Drosophila melanogaster 10737 (Uncharacterized protein, isoform T)

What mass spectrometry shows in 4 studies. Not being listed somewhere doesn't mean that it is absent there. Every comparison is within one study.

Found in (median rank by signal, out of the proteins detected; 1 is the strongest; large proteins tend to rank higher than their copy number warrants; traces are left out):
- prepupa | rank 2000 of 6900 (1 study)
- larva | rank 2200 of 5100 (2 studies, 1900 to 2500)
- testis | rank 3800 of 5700 (1 study)

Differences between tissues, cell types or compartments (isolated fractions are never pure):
- jump muscle vs flight muscle [Drosophila melanogaster]: 2× higher (n=2)